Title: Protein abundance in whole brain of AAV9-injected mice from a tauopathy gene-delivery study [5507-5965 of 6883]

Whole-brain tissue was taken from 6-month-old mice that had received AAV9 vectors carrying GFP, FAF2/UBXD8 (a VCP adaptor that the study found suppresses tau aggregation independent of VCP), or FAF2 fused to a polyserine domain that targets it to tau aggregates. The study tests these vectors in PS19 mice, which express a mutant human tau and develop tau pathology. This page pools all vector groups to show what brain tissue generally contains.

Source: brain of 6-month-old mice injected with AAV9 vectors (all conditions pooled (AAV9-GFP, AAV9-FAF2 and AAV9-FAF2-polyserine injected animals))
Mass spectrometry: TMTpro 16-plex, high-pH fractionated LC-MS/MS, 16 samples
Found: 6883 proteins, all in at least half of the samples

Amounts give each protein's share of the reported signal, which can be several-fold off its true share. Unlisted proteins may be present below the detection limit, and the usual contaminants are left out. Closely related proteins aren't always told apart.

Mthfsd	14 ppm
Rpa3	14 ppm
Bdh2	14 ppm
Rhoc	14 ppm
Acot8	14 ppm
S100a9	14 ppm
Emc6	14 ppm
Atp6v0a2	14 ppm
Snupn	14 ppm
Rngtt	14 ppm
Glmn	14 ppm
Ephb1	14 ppm
Faim2	14 ppm
Epha5	14 ppm
Rnf185	14 ppm
Synpo2	14 ppm
Vps26c	14 ppm
Zswim8	14 ppm
Lsm3	14 ppm
Samd4b	14 ppm
Zfp105	14 ppm
Gpalpp1	14 ppm
Tmem266	14 ppm
Poglut3	14 ppm
Rnaset2b/Rnaset2a	14 ppm
Ncbp2as2	14 ppm
Slc4a2	14 ppm
Ggt5	14 ppm
Snap23	14 ppm
Sgsm3	14 ppm
Rln3	14 ppm
Glcci1	14 ppm
Lgmn	13 ppm
Gpat4	13 ppm
Kif1c	13 ppm
Adgrl2	13 ppm
Gnl3l	13 ppm
Bckdhb	13 ppm
Aif1	13 ppm
Galm	13 ppm
Rcan3	13 ppm
Cyp4x1	13 ppm
Asb13	13 ppm
Smyd2	13 ppm
Tmem87a	13 ppm
Arhgap17	13 ppm
Cdk5r1	13 ppm
Appbp2	13 ppm
Gtf3c5	13 ppm
Pan2	13 ppm
Atg101	13 ppm
Syne2	13 ppm
Slc9a6	13 ppm
Sephs1	13 ppm
Mto1	13 ppm
Senp7	13 ppm
Slc35a4	13 ppm
Cnot3	13 ppm
Ergic3	13 ppm
Plekho1	13 ppm
Ppp2r1b	13 ppm
Zdbf2	13 ppm
Cdh20	13 ppm
Bcas2	13 ppm
Dennd6a	13 ppm
Ube2j1	13 ppm
Tmem68	13 ppm
Otud4	13 ppm
Ttc4	13 ppm
Cibar1	13 ppm
Slc35b2	13 ppm
Lsm14b	13 ppm
Nalcn	13 ppm
Ddx47	13 ppm
H2-Q10	13 ppm
Ier3ip1	13 ppm
Brd3	13 ppm
Eml5	13 ppm
Coq10a	13 ppm
Map2k3	13 ppm
Spcs2	13 ppm
Mapda	13 ppm
Cmc4	13 ppm
Gfm2	13 ppm
Nfia	13 ppm
Asphd2	13 ppm
Atp7a	13 ppm
Mab21l2/Mab21l1	13 ppm
Asah2	13 ppm
Rdh5	13 ppm
Trmt5	13 ppm
Eif4ebp2	13 ppm
St8sia3	13 ppm
Cdk7	13 ppm
Lyrm2	13 ppm
Rbck1	13 ppm
Trir	13 ppm
Adarb1	13 ppm
N4bp1	13 ppm
Noct	13 ppm
Usp30	13 ppm
Gabrd	13 ppm
Ttc33	13 ppm
Sec11a	13 ppm
Cerk	13 ppm
Sf3b5	13 ppm
Arl14ep	13 ppm
Ganc	13 ppm
Plekha2	13 ppm
Pex6	13 ppm
Gcc1	13 ppm
Pik3ca	13 ppm
Slc24a3	13 ppm
Ankrd50	13 ppm
Kcnc4	12 ppm
Smg5	12 ppm
Jund	12 ppm
Aldh1l2	12 ppm
Exosc9	12 ppm
Shf	12 ppm
Usp35	12 ppm
Far1	12 ppm
Tyw5	12 ppm
Nrf1	12 ppm
Trh	12 ppm
Sec24a	12 ppm
Tmem205	12 ppm
Exosc10	12 ppm
Hemk2	12 ppm
Ndfip1	12 ppm
Hpf1	12 ppm
Fads6	12 ppm
Nde1	12 ppm
Lrp11	12 ppm
Bdnf	12 ppm
Sox10	12 ppm
Klkb1	12 ppm
Ciao1	12 ppm
Ctss	12 ppm
Tmem126b	12 ppm
Hecw1	12 ppm
Mavs	12 ppm
Aldh1a2	12 ppm
Manbal	12 ppm
Tnnt3	12 ppm
Copz1	12 ppm
Mettl3	12 ppm
B630019K06Rik	12 ppm
Kif21b	12 ppm
Dcaf6	12 ppm
Map2k5	12 ppm
Fbxo10	12 ppm
Csmd2	12 ppm
Nxt2/Nxt1	12 ppm
H2ac21	12 ppm
Ferry3	12 ppm
Ankrd13a	12 ppm
Slc25a44	12 ppm
Phc2	12 ppm
Bloc1s2	12 ppm
Pus7	12 ppm
Lypd1	12 ppm
Cacng2	12 ppm
Apod	12 ppm
Cfi	12 ppm
Klhl11	12 ppm
Nudt18	12 ppm
Zfand1	12 ppm
Fig4	12 ppm
Wdr59	12 ppm
Mad2l1bp	12 ppm
Ascc1	12 ppm
Gmeb2	12 ppm
Ddx20	12 ppm
Jph1	12 ppm
Sowahc	12 ppm
Lpcat1	12 ppm
Serpina1e	12 ppm
Sh2d3c	12 ppm
Rttn	12 ppm
S100a11	12 ppm
Tbl1xr1	12 ppm
Castor2/Castor1	12 ppm
Wbp4	12 ppm
Rasgef1a	12 ppm
Arrb2	12 ppm
Fam117b	12 ppm
U2af1l4	12 ppm
Syt13	12 ppm
Gcsh	12 ppm
Rnf181	12 ppm
Cmc2	12 ppm
Echdc3	12 ppm
Memo1	12 ppm
Ncor1	12 ppm
Hs2st1	12 ppm
Fkbp1b	12 ppm
Afap1	12 ppm
Egln1	12 ppm
Upp1	12 ppm
Tubgcp6	12 ppm
Tinagl1	12 ppm
Cnot7	12 ppm
Cdh6	12 ppm
Erap1	12 ppm
Ascc3	12 ppm
Tnfaip8l3	12 ppm
Arid1b	12 ppm
Rab3ip	12 ppm
Sdhaf3	12 ppm
Slc6a15	12 ppm
Cdh7	12 ppm
Srek1	12 ppm
Mrps14	12 ppm
Zfand5	12 ppm
Tmem106b	12 ppm
Nol7	12 ppm
Stk26	12 ppm
Xpo4	12 ppm
Ica1l	12 ppm
Stk16	12 ppm
Serpind1	12 ppm
Bid	12 ppm
Plcd3	12 ppm
Dcun1d3	12 ppm
Gm45208	12 ppm
Vezt	12 ppm
Lpin2	12 ppm
Wwp2	11 ppm
Cpq	11 ppm
Gm49416	11 ppm
Zrsr2-ps1/Zrsr2	11 ppm
Minpp1	11 ppm
Sanbr	11 ppm
Scaf8	11 ppm
Palm3	11 ppm
Vrk1	11 ppm
Spock3	11 ppm
Nubp1	11 ppm
Clns1a	11 ppm
Shisa4	11 ppm
Dhx57	11 ppm
Chchd2	11 ppm
Slain2	11 ppm
Hmgb2	11 ppm
Cd2bp2	11 ppm
Nab2	11 ppm
Lrfn2	11 ppm
Srpk1	11 ppm
Pom121	11 ppm
Smpd4	11 ppm
Cacng4	11 ppm
Bnip3	11 ppm
Ttc23l	11 ppm
Dync2li1	11 ppm
Prorsd1	11 ppm
Ybx3	11 ppm
Arfrp1	11 ppm
Sez6	11 ppm
Rnf121	11 ppm
Brd8	11 ppm
Nelfb	11 ppm
Clcn5	11 ppm
Igsf3	11 ppm
Taok3	11 ppm
Faf2	11 ppm
Mtcl2	11 ppm
Tpd52l1	11 ppm
Atp11a	11 ppm
Rexo4	11 ppm
Exosc1	11 ppm
Q8BN57, Protein C3orf33 homolog	11 ppm
Cfap74	11 ppm
Kctd21	11 ppm
Znf365	11 ppm
Nsg2	11 ppm
Cdk19/Cdk8	11 ppm
Ddr1	11 ppm
Tbc1d19	11 ppm
Cacna1g	11 ppm
Map3k7	11 ppm
Pdlim2	11 ppm
Brinp2	11 ppm
Habp2	11 ppm
Strip2	11 ppm
A2m	11 ppm
Rbbp5	11 ppm
Gabpa	11 ppm
Zmym3	11 ppm
Tmem19	11 ppm
Grb10	11 ppm
Tox4	11 ppm
Topbp1	11 ppm
St7/St7l	11 ppm
Rtn4rl2	11 ppm
Pcbp4	11 ppm
Lin7b	11 ppm
Max	11 ppm
Plpp4	11 ppm
Hddc2	11 ppm
Smad1/Smad5	11 ppm
Sfxn4	11 ppm
Mttp	11 ppm
Diablo	11 ppm
Lhfpl4	11 ppm
Tab1	11 ppm
Ndufa11	11 ppm
Acvr1	11 ppm
Apob	11 ppm
Tfcp2	11 ppm
Lrfn1	11 ppm
Papss2	11 ppm
Islr2	11 ppm
Otulinl	11 ppm
Anapc2	11 ppm
Gga2	11 ppm
Ppp1r17	11 ppm
Tp53rkb	11 ppm
Arhgap6	11 ppm
Rpp14	11 ppm
Cdk13	11 ppm
Baalc	11 ppm
Lyar	11 ppm
Nudt14	10 ppm
Fkbp9	10 ppm
Smg9	10 ppm
Dnaaf10	10 ppm
Creld2	10 ppm
Ubl7	10 ppm
Rusc2	10 ppm
Myof	10 ppm
Arsg	10 ppm
Q9D9H8, Mitochondrial protein C2orf69 homolog	10 ppm
Cyb5r4	10 ppm
Mrpl21	10 ppm
Mocs1	10 ppm
Tspan4	10 ppm
Retreg3	10 ppm
Custos	10 ppm
Kcnj13	10 ppm
Dph2	10 ppm
Lipt2	10 ppm
Tmem141	10 ppm
Mta3	10 ppm
Armcx2	10 ppm
Alkbh5	10 ppm
Peak1	10 ppm
Birc2	10 ppm
Rsbn1l	10 ppm
Man2a2	10 ppm
Prpf38a	10 ppm
Lemd2	10 ppm
Naglu	10 ppm
Pus1	10 ppm
Lrch1	10 ppm
Mlip	10 ppm
Phka2	10 ppm
Maco1	10 ppm
Pou3f1	10 ppm
Gbp7	10 ppm
Ctso	10 ppm
Cx3cl1	10 ppm
Ca7	10 ppm
Tmem38b	10 ppm
Csnk1g1	10 ppm
Nup58	10 ppm
Crebbp	10 ppm
Eogt	10 ppm
Iws1	10 ppm
Pnoc	10 ppm
Alkbh6	10 ppm
Pigg	10 ppm
Rsrc2	10 ppm
Rnf7	10 ppm
Smarcd3	10 ppm
Nxph2/Nxph1	10 ppm
Tbp/Tbpl2	10 ppm
Galnt17	10 ppm
Os9	10 ppm
Ss18l1	10 ppm
Dph5	10 ppm
Ncbp3	10 ppm
Zc3hc1	10 ppm
Q9CYS6, Uncharacterized protein C2orf72 homolog	9.9 ppm
Dapk1	9.9 ppm
Urm1	9.9 ppm
Gtf2a2	9.9 ppm
Gorab	9.9 ppm
Scaf1	9.9 ppm
Porcn	9.9 ppm
C1d	9.9 ppm
Aagab	9.9 ppm
Gas2l1	9.9 ppm
Arhgap27	9.9 ppm
Bok	9.8 ppm
Adam17	9.8 ppm
Polr2l	9.8 ppm
Ppp1r14c	9.8 ppm
Ric8b	9.8 ppm
Sharpin	9.8 ppm
Zmym4	9.8 ppm
Rrm2b	9.8 ppm
Pcdhgb2	9.8 ppm
Parg	9.8 ppm
Cyb5d2	9.8 ppm
Med22	9.7 ppm
Ighg1	9.7 ppm
Xylb	9.7 ppm
Psme4	9.6 ppm
Sc5d	9.6 ppm
Wdtc1	9.6 ppm
Zfyve21	9.6 ppm
Lgals3bp	9.5 ppm
Mrc1	9.5 ppm
Mea1	9.5 ppm
Rbm42	9.5 ppm
Sike1	9.5 ppm
Mpp7	9.5 ppm
Smim20	9.5 ppm
Wdr18	9.5 ppm
Gls2	9.5 ppm
Mrpl10	9.5 ppm
Ift52	9.5 ppm
Cdc42ep1	9.5 ppm
Urgcp	9.4 ppm
Sfswap	9.4 ppm
Vwa5b1	9.4 ppm
Spcs1	9.4 ppm
Kcnh1	9.4 ppm
Gtf2b	9.4 ppm
Morn4	9.4 ppm
Neu1	9.4 ppm
Dgat1	9.4 ppm
Gbp2	9.4 ppm
Speg	9.4 ppm
Ube2g2	9.4 ppm
Psmb10	9.3 ppm
Aven	9.3 ppm
Ric3	9.3 ppm
Chrm2	9.3 ppm
Tmem47	9.3 ppm
Otud7a	9.3 ppm
Tha1	9.3 ppm
Pllp	9.3 ppm
Yipf5	9.3 ppm
Cdh15	9.3 ppm
Keap1	9.3 ppm
Wdr19	9.3 ppm
Rmnd5a	9.3 ppm
Ighmbp2	9.3 ppm
Sec24d	9.3 ppm
Mid1ip1	9.3 ppm
Vamp5	9.2 ppm
C8a	9.2 ppm
Zfp37	9.2 ppm
Timm17b	9.2 ppm
Fbxo38	9.2 ppm
Atp9b	9.2 ppm
Slc12a9	9.2 ppm